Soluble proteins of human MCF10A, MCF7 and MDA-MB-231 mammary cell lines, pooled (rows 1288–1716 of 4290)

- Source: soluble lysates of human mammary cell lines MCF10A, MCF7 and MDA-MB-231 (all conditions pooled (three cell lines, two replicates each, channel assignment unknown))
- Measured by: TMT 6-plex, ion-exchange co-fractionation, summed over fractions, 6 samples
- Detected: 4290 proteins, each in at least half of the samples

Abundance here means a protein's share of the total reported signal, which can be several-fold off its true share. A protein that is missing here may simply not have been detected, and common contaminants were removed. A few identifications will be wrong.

rank	gene name	accession	protein	amount (ppm)
1288	SNW1	Q13573	SNW domain-containing protein 1	120
1289	IMPDH1	P20839	Inosine-5'-monophosphate dehydrogenase 1	120
1290	STK39	Q9UEW8	STE20/SPS1-related proline-alanine-rich protein kinase	120
1291	EXOSC7	Q15024	Exosome complex component RRP42	120
1292	MTHFD2	P13995	Bifunctional methylenetetrahydrofolate dehydrogenase/cyclohydrolase, mitochondrial	120
1293	HDGFL3	Q9Y3E1	Hepatoma-derived growth factor-related protein 3	120
1294	WDR44	Q5JSH3	WD repeat-containing protein 44	120
1295	HSPA14	Q0VDF9	Heat shock 70 kDa protein 14	120
1296	COG2	Q14746	Conserved oligomeric Golgi complex subunit 2	120
1297	GUK1	Q16774	Guanylate kinase	120
1298	SRSF2	Q01130	Serine/arginine-rich splicing factor 2	120
1299	ARHGEF16	Q5VV41	Rho guanine nucleotide exchange factor 16	120
1300	PSMB5	P28074	Proteasome subunit beta type-5	120
1301	NUP214	P35658	Nuclear pore complex protein Nup214	120
1302	PHAX	Q9H814	Phosphorylated adapter RNA export protein	120
1303	CPSF7	Q8N684	Cleavage and polyadenylation specificity factor subunit 7	120
1304	HMCES	Q96FZ2	Abasic site processing protein HMCES	120
1305	HSPA2	P54652	Heat shock-related 70 kDa protein 2	120
1306	LARP7	Q4G0J3	La-related protein 7	120
1307	SRSF6	Q13247	Serine/arginine-rich splicing factor 6	110
1308	GMFB	P60983	Glia maturation factor beta	110
1309	LIPA	P38571	Lysosomal acid lipase/cholesteryl ester hydrolase	110
1310	DLG1	Q12959	Disks large homolog 1	110
1311	SMC3	Q9UQE7	Structural maintenance of chromosomes protein 3	110
1312	POLR2A	P24928	DNA-directed RNA polymerase II subunit RPB1	110
1313	DRG1	Q9Y295	Developmentally-regulated GTP-binding protein 1	110
1314	ESRP1	Q6NXG1	Epithelial splicing regulatory protein 1	110
1315	FARSA	Q9Y285	Phenylalanine--tRNA ligase alpha subunit	110
1316	EXOC2	Q96KP1	Exocyst complex component 2	110
1317	PARN	O95453	Poly(A)-specific ribonuclease PARN	110
1318	PLOD3	O60568	Multifunctional procollagen lysine hydroxylase and glycosyltransferase LH3	110
1319	UCHL3	P15374	Ubiquitin carboxyl-terminal hydrolase isozyme L3	110
1320	CDC42	P60953	Cell division control protein 42 homolog	110
1321	ENSA	O43768	Alpha-endosulfine	110
1322	TBC1D23	Q9NUY8	TBC1 domain family member 23	110
1323	GOLGA3	Q08378	Golgin subfamily A member 3	110
1324	POLR3A	O14802	DNA-directed RNA polymerase III subunit RPC1	110
1325	AIDA	Q96BJ3	Axin interactor, dorsalization-associated protein	110
1326	AK2	P54819	Adenylate kinase 2, mitochondrial	110
1327	PRPF4	O43172	U4/U6 small nuclear ribonucleoprotein Prp4	110
1328	CASP6	P55212	Caspase-6	110
1329	PDLIM7	Q9NR12	PDZ and LIM domain protein 7	110
1330	SYNE1	Q8NF91	Nesprin-1	110
1331	WASL	O00401	Actin nucleation-promoting factor WASL	110
1332	S100A6	P06703	Protein S100-A6	110
1333	POLA2	Q14181	DNA polymerase alpha subunit B	110
1334	DHRS4	Q9BTZ2	Dehydrogenase/reductase SDR family member 4	110
1335	SNRPD3	P62318	Small nuclear ribonucleoprotein Sm D3	110
1336	PPT1	P50897	Palmitoyl-protein thioesterase 1	110
1337	CMTR1	Q8N1G2	Cap-specific mRNA (nucleoside-2'-O-)-methyltransferase 1	110
1338	ARID1A	O14497	AT-rich interactive domain-containing protein 1A	110
1339	CDC5L	Q99459	Cell division cycle 5-like protein	110
1340	SCFD1	Q8WVM8	Sec1 family domain-containing protein 1	110
1341	ISG15	P05161	Ubiquitin-like protein ISG15	110
1342	THUMPD3	Q9BV44	tRNA (guanine(6)-N(2))-methyltransferase THUMP3	110
1343	TMSB4X	P62328	Thymosin beta-4	110
1344	THOC3	Q96J01	THO complex subunit 3	110
1345	UBE2V1	Q13404	Ubiquitin-conjugating enzyme E2 variant 1	110
1346	TBCD	Q9BTW9	Tubulin-specific chaperone D	110
1347	GOLPH3	Q9H4A6	Golgi phosphoprotein 3	110
1348	LAMC1	P11047	Laminin subunit gamma-1	110
1349	CARMIL1	Q5VZK9	F-actin-uncapping protein LRRC16A	110
1350	KYAT3	Q6YP21	Kynurenine--oxoglutarate transaminase 3	110
1351	IMPA1	P29218	Inositol monophosphatase 1	110
1352	COG7	P83436	Conserved oligomeric Golgi complex subunit 7	110
1353	ADNP	Q9H2P0	Activity-dependent neuroprotector homeobox protein	110
1354	STK38	Q15208	Serine/threonine-protein kinase 38	110
1355	RTF1	Q92541	RNA polymerase-associated protein RTF1 homolog	110
1356	FUCA2	Q9BTY2	Plasma alpha-L-fucosidase	110
1357	IDH3B	O43837	Isocitrate dehydrogenase [NAD] subunit beta, mitochondrial	110
1358	H4C1	P62805	Histone H4	110
1359	GPX4	P36969	Phospholipid hydroperoxide glutathione peroxidase GPX4	110
1360	ASL	P04424	Argininosuccinate lyase	110
1361	FASTKD2	Q9NYY8	FAST kinase domain-containing protein 2, mitochondrial	110
1362	NRAS	P01111	GTPase NRas	110
1363	EXOSC10	Q01780	Exosome complex component 10	110
1364	FDXR	P22570	NADPH:adrenodoxin oxidoreductase, mitochondrial	110
1365	PRPF3	O43395	U4/U6 small nuclear ribonucleoprotein Prp3	110
1366	YKT6	O15498	Synaptobrevin homolog YKT6	110
1367	CDC27	P30260	Cell division cycle protein 27 homolog	110
1368	ARPC1A	Q92747	Actin-related protein 2/3 complex subunit 1A	110
1369	PSMB3	P49720	Proteasome subunit beta type-3	110
1370	COPS3	Q9UNS2	COP9 signalosome complex subunit 3	110
1371	HTT	P42858	Huntingtin	110
1372	ANXA7	P20073	Annexin A7	110
1373	ADPRS	Q9NX46	ADP-ribosylhydrolase ARH3	110
1374	PYM1	Q9BRP8	Partner of Y14 and mago	110
1375	DHX38	Q92620	Pre-mRNA-splicing factor ATP-dependent RNA helicase PRP16	110
1376	ABHD10	Q9NUJ1	Palmitoyl-protein thioesterase ABHD10, mitochondrial	110
1377	PPIC	P45877	Peptidyl-prolyl cis-trans isomerase C	110
1378	DFFA	O00273	DNA fragmentation factor subunit alpha	110
1379	SEPHS1	P49903	Selenide, water dikinase 1	110
1380	COL17A1	Q9UMD9	Collagen alpha-1(XVII) chain	110
1381	LLGL2	Q6P1M3	LLGL scribble cell polarity complex component 2	110
1382	ATP6V1H	Q9UI12	V-type proton ATPase subunit H	110
1383	PTPRF	P10586	Receptor-type tyrosine-protein phosphatase F	110
1384	EPS15L1	Q9UBC2	Epidermal growth factor receptor substrate 15-like 1	110
1385	SUPT16H	Q9Y5B9	FACT complex subunit SPT16	100
1386	TBCA	O75347	Tubulin-specific chaperone A	100
1387	TPD52L1	Q16890	Tumor protein D53	100
1388	PURB	Q96QR8	Transcriptional regulator protein Pur-beta	100
1389	TBCC	Q15814	Tubulin-specific chaperone C	100
1390	DDX21	Q9NR30	Nucleolar RNA helicase 2	100
1391	MAP7	Q14244	Ensconsin	100
1392	ACOX1	Q15067	Peroxisomal acyl-coenzyme A oxidase 1	100
1393	COPS6	Q7L5N1	COP9 signalosome complex subunit 6	100
1394	AKT2	P31751	RAC-beta serine/threonine-protein kinase	100
1395	CNP	P09543	2',3'-cyclic-nucleotide 3'-phosphodiesterase	100
1396	PDCD4	Q53EL6	Programmed cell death protein 4	100
1397	ARPC4	P59998	Actin-related protein 2/3 complex subunit 4	100
1398	RPL11	P62913	Large ribosomal subunit protein uL5	100
1399	ARFGAP2	Q8N6H7	ADP-ribosylation factor GTPase-activating protein 2	100
1400	ANXA4	P09525	Annexin A4	100
1401	RPS7	P62081	Small ribosomal subunit protein eS7	100
1402	DIAPH2	O60879	Protein diaphanous homolog 2	100
1403	DCUN1D5	Q9BTE7	DCN1-like protein 5	100
1404	EDF1	O60869	Endothelial differentiation-related factor 1	100
1405	QDPR	P09417	Dihydropteridine reductase	100
1406	DRAP1	Q14919	Dr1-associated corepressor	100
1407	ACOT9	Q9Y305	Acyl-coenzyme A thioesterase 9, mitochondrial	100
1408	BAIAP2	Q9UQB8	BAR/IMD domain-containing adapter protein 2	100
1409	SNRNP70	P08621	U1 small nuclear ribonucleoprotein 70 kDa	100
1410	HARS2	P49590	Histidine--tRNA ligase, mitochondrial	100
1411	HADHB	P55084	Trifunctional enzyme subunit beta, mitochondrial	100
1412	NT5C2	P49902	Cytosolic purine 5'-nucleotidase	100
1413	H2AC14/H2AC12/H2AC6/…	Q99878	Histone H2A type 1-J	100
1414	DNAJC2	Q99543	DnaJ homolog subfamily C member 2	100
1415	WBP11	Q9Y2W2	WW domain-binding protein 11	100
1416	EXOSC9	Q06265	Exosome complex component RRP45	100
1417	TLE3	Q04726	Transducin-like enhancer protein 3	100
1418	P3H1	Q32P28	Prolyl 3-hydroxylase 1	99
1419	STAMBP	O95630	STAM-binding protein	99
1420	DCAF1	Q9Y4B6	DDB1- and CUL4-associated factor 1	99
1421	HEATR6	Q6AI08	HEAT repeat-containing protein 6	99
1422	JPT2	Q9H910	Jupiter microtubule associated homolog 2	99
1423	ZC2HC1A	Q96GY0	Zinc finger C2HC domain-containing protein 1A	98
1424	CDK1	P06493	Cyclin-dependent kinase 1	98
1425	RHEB	Q15382	GTP-binding protein Rheb	98
1426	UBE2O	Q9C0C9	(E3-independent) E2 ubiquitin-conjugating enzyme	98
1427	GABARAPL2	P60520	Gamma-aminobutyric acid receptor-associated protein-like 2	97
1428	MVK	Q03426	Mevalonate kinase	97
1429	FUBP3	Q96I24	Far upstream element-binding protein 3	97
1430	ATXN10	Q9UBB4	Ataxin-10	97
1431	NFIC	P08651	Nuclear factor 1 C-type	97
1432	NEMF	O60524	Ribosome quality control complex subunit NEMF	97
1433	SMC1A	Q14683	Structural maintenance of chromosomes protein 1A	97
1434	XRCC1	P18887	DNA repair protein XRCC1	97
1435	DDX23	Q9BUQ8	Probable ATP-dependent RNA helicase DDX23	97
1436	CPPED1	Q9BRF8	Serine/threonine-protein phosphatase CPPED1	97
1437	PPIP5K2	O43314	Inositol hexakisphosphate and diphosphoinositol-pentakisphosphate kinase 2	97
1438	ELOA	Q14241	Elongin-A	96
1439	GRHL2	Q6ISB3	Grainyhead-like protein 2 homolog	96
1440	PMVK	Q15126	Phosphomevalonate kinase	96
1441	IFIT5	Q13325	Interferon-induced protein with tetratricopeptide repeats 5	96
1442	KDM3B	Q7LBC6	Lysine-specific demethylase 3B	96
1443	SH3GLB2	Q9NR46	Endophilin-B2	96
1444	SSRP1	Q08945	FACT complex subunit SSRP1	96
1445	AASS	Q9UDR5	Alpha-aminoadipic semialdehyde synthase, mitochondrial	96
1446	SSH3	Q8TE77	Protein phosphatase Slingshot homolog 3	96
1447	UBA5	Q9GZZ9	Ubiquitin-like modifier-activating enzyme 5	95
1448	APPL2	Q8NEU8	DCC-interacting protein 13-beta	95
1449	GET3	O43681	ATPase GET3	95
1450	PPWD1	Q96BP3	Peptidylprolyl isomerase domain and WD repeat-containing protein 1	95
1451	PPP2R5C	Q13362	Serine/threonine-protein phosphatase 2A 56 kDa regulatory subunit gamma isoform	95
1452	POLR3D	P05423	DNA-directed RNA polymerase III subunit RPC4	94
1453	THBS1	P07996	Thrombospondin-1	94
1454	MAPKAPK2	P49137	MAP kinase-activated protein kinase 2	94
1455	ARHGEF7	Q14155	Rho guanine nucleotide exchange factor 7	94
1456	FKBP15	Q5T1M5	FK506-binding protein 15	94
1457	RPL29	P47914	Large ribosomal subunit protein eL29	94
1458	GPS1	Q13098	COP9 signalosome complex subunit 1	94
1459	PTGR2	Q8N8N7	Prostaglandin reductase 2	94
1460	TJP1	Q07157	Tight junction protein 1	93
1461	POLR3B	Q9NW08	DNA-directed RNA polymerase III subunit RPC2	93
1462	PTMA	P06454	Prothymosin alpha	93
1463	HNRNPUL2	Q1KMD3	Heterogeneous nuclear ribonucleoprotein U-like protein 2	93
1464	ITSN1	Q15811	Intersectin-1	93
1465	SMAP	O00193	Small acidic protein	93
1466	RASA2	Q15283	Ras GTPase-activating protein 2	93
1467	CEBPB	P17676	CCAAT/enhancer-binding protein beta	92
1468	PRRC2A	P48634	Protein PRRC2A	92
1469	EGLN1	Q9GZT9	Egl nine homolog 1	92
1470	YTHDF1	Q9BYJ9	YTH domain-containing family protein 1	92
1471	NUDT9	Q9BW91	ADP-ribose pyrophosphatase, mitochondrial	92
1472	PHF5A	Q7RTV0	PHD finger-like domain-containing protein 5A	92
1473	DARS2	Q6PI48	Aspartate--tRNA ligase, mitochondrial	92
1474	UBE3A	Q05086	Ubiquitin-protein ligase E3A	92
1475	DDB2	Q92466	DNA damage-binding protein 2	92
1476	KLK11	Q9UBX7	Kallikrein-11	92
1477	TPX2	Q9ULW0	Targeting protein for Xklp2	92
1478	SNX3	O60493	Sorting nexin-3	92
1479	TRMT5	Q32P41	tRNA (guanine(37)-N(1))-methyltransferase	91
1480	GSTK1	Q9Y2Q3	Glutathione S-transferase kappa 1	91
1481	IMUP	Q9GZP8	Immortalization up-regulated protein	91
1482	APPL1	Q9UKG1	DCC-interacting protein 13-alpha	91
1483	PRPSAP2	O60256	Phosphoribosyl pyrophosphate synthase-associated protein 2	91
1484	MAPRE2	Q15555	Microtubule-associated protein RP/EB family member 2	91
1485	UAP1L1	Q3KQV9	UDP-N-acetylhexosamine pyrophosphorylase-like protein 1	91
1486	SEC14L2	O76054	SEC14-like protein 2	91
1487	AIP	O00170	AH receptor-interacting protein	91
1488	SNRPB2	P08579	U2 small nuclear ribonucleoprotein B''	90
1489	SPR	P35270	Sepiapterin reductase	90
1490	CLIC6	Q96NY7	Chloride intracellular channel protein 6	90
1491	CBS	P35520	Cystathionine beta-synthase	90
1492	EIF3K	Q9UBQ5	Eukaryotic translation initiation factor 3 subunit K	90
1493	COG4	Q9H9E3	Conserved oligomeric Golgi complex subunit 4	90
1494	MRTFB	Q9ULH7	Myocardin-related transcription factor B	90
1495	NPEPL1	Q8NDH3	Probable aminopeptidase NPEPL1	90
1496	ALDH5A1	P51649	Succinate-semialdehyde dehydrogenase, mitochondrial	89
1497	UBE2N/UBE2NL	P61088	Ubiquitin-conjugating enzyme E2 N	89
1498	AKT1	P31749	RAC-alpha serine/threonine-protein kinase	89
1499	TP53I3	Q53FA7	Quinone oxidoreductase PIG3	89
1500	PPP6C	O00743	Serine/threonine-protein phosphatase 6 catalytic subunit	89
1501	MAGOHB/MAGOH	Q96A72	Protein mago nashi homolog 2	89
1502	RTCA	O00442	RNA 3'-terminal phosphate cyclase	89
1503	RRM2B	Q7LG56	Ribonucleoside-diphosphate reductase subunit M2 B	89
1504	TTC4	O95801	Tetratricopeptide repeat protein 4	89
1505	ABCF3	Q9NUQ8	ATP-binding cassette sub-family F member 3	88
1506	ATE1	O95260	Arginyl-tRNA--protein transferase 1	88
1507	ARFGEF1	Q9Y6D6	Brefeldin A-inhibited guanine nucleotide-exchange protein 1	88
1508	MTDH	Q86UE4	Protein LYRIC	88
1509	NELFA	Q9H3P2	Negative elongation factor A	88
1510	NT5DC3	Q86UY8	5'-nucleotidase domain-containing protein 3	88
1511	COG1	Q8WTW3	Conserved oligomeric Golgi complex subunit 1	87
1512	GNPDA1	P46926	Glucosamine-6-phosphate deaminase 1	87
1513	ACAD9	Q9H845	Complex I assembly factor ACAD9, mitochondrial	87
1514	SPAG7	O75391	Sperm-associated antigen 7	87
1515	TCAF1	Q9Y4C2	TRPM8 channel-associated factor 1	86
1516	SRP9	P49458	Signal recognition particle 9 kDa protein	86
1517	ZNF638	Q14966	Zinc finger protein 638	86
1518	RAB11FIP1	Q6WKZ4	Rab11 family-interacting protein 1	86
1519	MTIF2	P46199	Translation initiation factor IF-2, mitochondrial	86
1520	SKP1	P63208	S-phase kinase-associated protein 1	86
1521	SCYL1	Q96KG9	N-terminal kinase-like protein	86
1522	TRAF2	Q12933	TNF receptor-associated factor 2	85
1523	CHMP1A	Q9HD42	Charged multivesicular body protein 1a	85
1524	MGME1	Q9BQP7	Mitochondrial genome maintenance exonuclease 1	85
1525	PDE12	Q6L8Q7	2',5'-phosphodiesterase 12	85
1526	POLD2	P49005	DNA polymerase delta subunit 2	85
1527	SRSF7	Q16629	Serine/arginine-rich splicing factor 7	85
1528	PSME3IP1	Q9GZU8	PSME3-interacting protein	85
1529	PAK1	Q13153	Serine/threonine-protein kinase PAK 1	85
1530	C3	P01024	Complement C3	85
1531	KIAA1143	Q96AT1	Uncharacterized protein KIAA1143	85
1532	SPG21	Q9NZD8	Maspardin	84
1533	ARHGAP18	Q8N392	Rho GTPase-activating protein 18	84
1534	MAD2L1	Q13257	Mitotic spindle assembly checkpoint protein MAD2A	84
1535	NUP98	P52948	Nuclear pore complex protein Nup98-Nup96	84
1536	MAP2K4	P45985	Dual specificity mitogen-activated protein kinase kinase 4	84
1537	FTH1	P02794	Ferritin heavy chain	84
1538	NHERF2	Q15599	Na(+)/H(+) exchange regulatory cofactor NHE-RF2	83
1539	PCLAF	Q15004	PCNA-associated factor	83
1540	S100A8	P05109	Protein S100-A8	83
1541	COA7	Q96BR5	Cytochrome c oxidase assembly factor 7	83
1542	GNPNAT1	Q96EK6	Glucosamine 6-phosphate N-acetyltransferase	83
1543	FNBP1	Q96RU3	Formin-binding protein 1	82
1544	DIDO1	Q9BTC0	Death-inducer obliterator 1	82
1545	PSPC1	Q8WXF1	Paraspeckle component 1	82
1546	RPS2	P15880	Small ribosomal subunit protein uS5	82
1547	EPB41L1	Q9H4G0	Band 4.1-like protein 1	82
1548	PSMD8	P48556	26S proteasome non-ATPase regulatory subunit 8	82
1549	EIF2D	P41214	Eukaryotic translation initiation factor 2D	82
1550	HADHA	P40939	Trifunctional enzyme subunit alpha, mitochondrial	82
1551	RALB	P11234	Ras-related protein Ral-B	82
1552	TIMM44	O43615	Mitochondrial import inner membrane translocase subunit TIM44	81
1553	BRD4	O60885	Bromodomain-containing protein 4	81
1554	PPCS	Q9HAB8	Phosphopantothenate--cysteine ligase	81
1555	CERT1	Q9Y5P4	Ceramide transfer protein	81
1556	U2SURP	O15042	U2 snRNP-associated SURP motif-containing protein	81
1557	SAFB2	Q14151	Scaffold attachment factor B2	81
1558	DNPEP	Q9ULA0	Aspartyl aminopeptidase	80
1559	ZNF207	O43670	BUB3-interacting and GLEBS motif-containing protein ZNF207	80
1560	C9orf78	Q9NZ63	Splicing factor C9orf78	80
1561	IGFBP7	Q16270	Insulin-like growth factor-binding protein 7	80
1562	MYG1	Q9HB07	MYG1 exonuclease	80
1563	PLXNA1	Q9UIW2	Plexin-A1	80
1564	LARS2	Q15031	Leucine--tRNA ligase, mitochondrial	80
1565	VPS36	Q86VN1	Vacuolar protein-sorting-associated protein 36	80
1566	GATAD2A	Q86YP4	Transcriptional repressor p66-alpha	80
1567	ACSS2	Q9NR19	Acetyl-coenzyme A synthetase, cytoplasmic	80
1568	DHX29	Q7Z478	ATP-dependent RNA helicase DHX29	79
1569	PDP1	Q9P0J1	[Pyruvate dehydrogenase [acetyl-transferring]]-phosphatase 1, mitochondrial	79
1570	SUPV3L1	Q8IYB8	ATP-dependent RNA helicase SUPV3L1, mitochondrial	79
1571	MRRF	Q96E11	Ribosome-recycling factor, mitochondrial	79
1572	WDR12	Q9GZL7	Ribosome biogenesis protein WDR12	79
1573	PPIE	Q9UNP9	Peptidyl-prolyl cis-trans isomerase E	79
1574	LRRFIP2	Q9Y608	Leucine-rich repeat flightless-interacting protein 2	79
1575	SNX12	Q9UMY4	Sorting nexin-12	79
1576	MMAB	Q96EY8	Corrinoid adenosyltransferase MMAB	78
1577	LIMS1	P48059	LIM and senescent cell antigen-like-containing domain protein 1	78
1578	HEBP1	Q9NRV9	Heme-binding protein 1	78
1579	CRAT	P43155	Carnitine O-acetyltransferase	78
1580	ILKAP	Q9H0C8	Integrin-linked kinase-associated serine/threonine phosphatase 2C	78
1581	CTSZ	Q9UBR2	Cathepsin Z	78
1582	KIFAP3	Q92845	Kinesin-associated protein 3	78
1583	CRABP1	P29762	Cellular retinoic acid-binding protein 1	78
1584	RANBP3	Q9H6Z4	Ran-binding protein 3	78
1585	ASMTL	O95671	Probable bifunctional dTTP/UTP pyrophosphatase/methyltransferase protein	78
1586	PLEKHF2	Q9H8W4	Pleckstrin homology domain-containing family F member 2	78
1587	OCLN	Q16625	Occludin	78
1588	MSI2	Q96DH6	RNA-binding protein Musashi homolog 2	78
1589	LMCD1	Q9NZU5	LIM and cysteine-rich domains protein 1	78
1590	PDCD5	O14737	Programmed cell death protein 5	78
1591	UBLCP1	Q8WVY7	Ubiquitin-like domain-containing CTD phosphatase 1	78
1592	HEBP2	Q9Y5Z4	Heme-binding protein 2	78
1593	CCDC43	Q96MW1	Coiled-coil domain-containing protein 43	77
1594	KPNA6	O60684	Importin subunit alpha-7	77
1595	POLD3	Q15054	DNA polymerase delta subunit 3	77
1596	NIF3L1	Q9GZT8	NIF3-like protein 1	77
1597	ACADSB	P45954	Short/branched chain specific acyl-CoA dehydrogenase, mitochondrial	77
1598	PAIP1	Q9H074	Polyadenylate-binding protein-interacting protein 1	77
1599	RPRD1A	Q96P16	Regulation of nuclear pre-mRNA domain-containing protein 1A	77
1600	TPM2	P07951	Tropomyosin beta chain	77
1601	PPIH	O43447	Peptidyl-prolyl cis-trans isomerase H	77
1602	TRMT10C	Q7L0Y3	tRNA methyltransferase 10 homolog C	77
1603	AAMP	Q13685	Angio-associated migratory cell protein	77
1604	BUD31	P41223	Protein BUD31 homolog	77
1605	MYO1C	O00159	Unconventional myosin-Ic	77
1606	GRHPR	Q9UBQ7	Glyoxylate reductase/hydroxypyruvate reductase	77
1607	PRIM1	P49642	DNA primase small subunit	77
1608	RPLP0/RPLP0P6	P05388	Large ribosomal subunit protein uL10	77
1609	HIBCH	Q6NVY1	3-hydroxyisobutyryl-CoA hydrolase, mitochondrial	76
1610	SCRN3	Q0VDG4	Secernin-3	76
1611	ZC3H4	Q9UPT8	Zinc finger CCCH domain-containing protein 4	76
1612	C1QBP	Q07021	Complement component 1 Q subcomponent-binding protein, mitochondrial	76
1613	TATDN1	Q6P1N9	Deoxyribonuclease TATDN1	76
1614	RAB5C	P51148	Ras-related protein Rab-5C	76
1615	NUP54	Q7Z3B4	Nucleoporin p54	76
1616	BCAT2	O15382	Branched-chain-amino-acid aminotransferase, mitochondrial	76
1617	CDC42BPB	Q9Y5S2	Serine/threonine-protein kinase MRCK beta	76
1618	NELFCD	Q8IXH7	Negative elongation factor C/D	75
1619	PDIA5	Q14554	Protein disulfide-isomerase A5	75
1620	PCCA	P05165	Propionyl-CoA carboxylase alpha chain, mitochondrial	75
1621	RPL31	P62899	Large ribosomal subunit protein eL31	75
1622	IDH3G	P51553	Isocitrate dehydrogenase [NAD] subunit gamma, mitochondrial	75
1623	EXOC7	Q9UPT5	Exocyst complex component 7	75
1624	DKC1	O60832	H/ACA ribonucleoprotein complex subunit DKC1	75
1625	EML2	O95834	Echinoderm microtubule-associated protein-like 2	75
1626	TXNRD2	Q9NNW7	Thioredoxin reductase 2, mitochondrial	75
1627	NBN	O60934	Nibrin	75
1628	RBBP6	Q7Z6E9	E3 ubiquitin-protein ligase RBBP6	74
1629	EIF3E	P60228	Eukaryotic translation initiation factor 3 subunit E	74
1630	EEF1E1	O43324	Eukaryotic translation elongation factor 1 epsilon-1	74
1631	PPP4C	P60510	Serine/threonine-protein phosphatase 4 catalytic subunit	74
1632	RAVER1	Q8IY67	Ribonucleoprotein PTB-binding 1	74
1633	FERMT1	Q9BQL6	Fermitin family homolog 1	74
1634	CROT	Q9UKG9	Peroxisomal carnitine O-octanoyltransferase	74
1635	FNBP1L	Q5T0N5	Formin-binding protein 1-like	74
1636	EXOSC8	Q96B26	Exosome complex component RRP43	74
1637	COG3	Q96JB2	Conserved oligomeric Golgi complex subunit 3	74
1638	FHL1	Q13642	Four and a half LIM domains protein 1	74
1639	GTF3C4	Q9UKN8	General transcription factor 3C polypeptide 4	73
1640	KIF21A	Q7Z4S6	Kinesin-like protein KIF21A	73
1641	TRMT61A	Q96FX7	tRNA (adenine(58)-N(1))-methyltransferase catalytic subunit TRMT61A	73
1642	AP2A2	O94973	AP-2 complex subunit alpha-2	73
1643	EXOC5	O00471	Exocyst complex component 5	73
1644	PSMB6	P28072	Proteasome subunit beta type-6	73
1645	PCK2	Q16822	Phosphoenolpyruvate carboxykinase [GTP], mitochondrial	73
1646	DYNLL1	P63167	Dynein light chain 1, cytoplasmic	73
1647	ATP5F1A	P25705	ATP synthase F(1) complex subunit alpha, mitochondrial	73
1648	RAB3GAP1	Q15042	Rab3 GTPase-activating protein catalytic subunit	73
1649	OGFOD1	Q8N543	Prolyl 3-hydroxylase OGFOD1	73
1650	TXNDC17	Q9BRA2	Thioredoxin domain-containing protein 17	73
1651	RP2	O75695	Protein XRP2	72
1652	MORF4L2	Q15014	Mortality factor 4-like protein 2	72
1653	PDCD10	Q9BUL8	Programmed cell death protein 10	72
1654	MT1E	P04732	Metallothionein-1E	72
1655	PDHX	O00330	Pyruvate dehydrogenase protein X component, mitochondrial	72
1656	CSNK1A1	P48729	Casein kinase I isoform alpha	72
1657	SYTL2	Q9HCH5	Synaptotagmin-like protein 2	72
1658	RBMS2	Q15434	RNA-binding motif, single-stranded-interacting protein 2	72
1659	SRRM2	Q9UQ35	Serine/arginine repetitive matrix protein 2	71
1660	MVD	P53602	Diphosphomevalonate decarboxylase	71
1661	EIF2B3	Q9NR50	Translation initiation factor eIF2B subunit gamma	71
1662	ESRP2	Q9H6T0	Epithelial splicing regulatory protein 2	71
1663	PSMG2	Q969U7	Proteasome assembly chaperone 2	71
1664	HSF1	Q00613	Heat shock factor protein 1	71
1665	PFDN2	Q9UHV9	Prefoldin subunit 2	71
1666	COG5	Q9UP83	Conserved oligomeric Golgi complex subunit 5	71
1667	RBM27	Q9P2N5	RNA-binding protein 27	71
1668	ADD1	P35611	Alpha-adducin	71
1669	DCTD	P32321	Deoxycytidylate deaminase	71
1670	YJU2	Q9BW85	Splicing factor YJU2	70
1671	PTK7	Q13308	Inactive tyrosine-protein kinase 7	70
1672	KIF2A	O00139	Kinesin-like protein KIF2A	70
1673	LAD1	O00515	Ladinin-1	70
1674	MAP1LC3B/MAP1LC3B2/MAP1LC3A	Q9GZQ8	Microtubule-associated protein 1 light chain 3 beta	70
1675	OXR1	Q8N573	Oxidation resistance protein 1	70
1676	RELA	Q04206	Transcription factor p65	70
1677	MAPK14	Q16539	Mitogen-activated protein kinase 14	70
1678	NFKB1	P19838	Nuclear factor NF-kappa-B p105 subunit	70
1679	TP53RK	Q96S44	EKC/KEOPS complex subunit TP53RK	69
1680	TXNDC12	O95881	Thioredoxin domain-containing protein 12	69
1681	EXOC1	Q9NV70	Exocyst complex component 1	69
1682	USP47	Q96K76	Ubiquitin carboxyl-terminal hydrolase 47	69
1683	BOD1L1	Q8NFC6	Biorientation of chromosomes in cell division protein 1-like 1	69
1684	KPNA4	O00629	Importin subunit alpha-3	69
1685	SPC25	Q9HBM1	Kinetochore protein Spc25	69
1686	ARRB1	P49407	Beta-arrestin-1	69
1687	SH3BGRL3	Q9H299	SH3 domain-binding glutamic acid-rich-like protein 3	69
1688	MYO1E	Q12965	Unconventional myosin-Ie	69
1689	S100A9	P06702	Protein S100-A9	69
1690	SNX4	O95219	Sorting nexin-4	69
1691	NUF2	Q9BZD4	Kinetochore protein Nuf2	69
1692	ARF1	P84077	ADP-ribosylation factor 1	69
1693	OSBP	P22059	Oxysterol-binding protein 1	68
1694	RBM26	Q5T8P6	RNA-binding protein 26	68
1695	LYPLA1	O75608	Acyl-protein thioesterase 1	68
1696	ADD3	Q9UEY8	Gamma-adducin	68
1697	UBE2Q1	Q7Z7E8	Ubiquitin-conjugating enzyme E2 Q1	68
1698	LXN	Q9BS40	Latexin	68
1699	MAP2K3	P46734	Dual specificity mitogen-activated protein kinase kinase 3	68
1700	ARHGAP35	Q9NRY4	Rho GTPase-activating protein 35	68
1701	ASAP2	O43150	Arf-GAP with SH3 domain, ANK repeat and PH domain-containing protein 2	68
1702	USP39	Q53GS9	Ubiquitin carboxyl-terminal hydrolase 39	68
1703	CTPS2	Q9NRF8	CTP synthase 2	68
1704	SDSL	Q96GA7	Serine dehydratase-like	68
1705	SMYD2	Q9NRG4	N-lysine methyltransferase SMYD2	68
1706	WDR11	Q9BZH6	WD repeat-containing protein 11	68
1707	QRSL1	Q9H0R6	Glutamyl-tRNA(Gln) amidotransferase subunit A, mitochondrial	68
1708	FAHD2A/FAHD2B	Q96GK7	Oxaloacetate tautomerase FAHD2A, mitochondrial	67
1709	FLYWCH2	Q96CP2	FLYWCH family member 2	67
1710	RBM22	Q9NW64	Pre-mRNA-splicing factor RBM22	67
1711	SP1	P08047	Transcription factor Sp1	67
1712	DIP2B	Q9P265	Disco-interacting protein 2 homolog B	67
1713	PRCC	Q92733	Proline-rich protein PRCC	67
1714	NFYC	Q13952	Nuclear transcription factor Y subunit gamma	67
1715	HTATIP2	Q9BUP3	Protein HTATIP2	67
1716	SUGP2	Q8IX01	SURP and G-patch domain-containing protein 2	66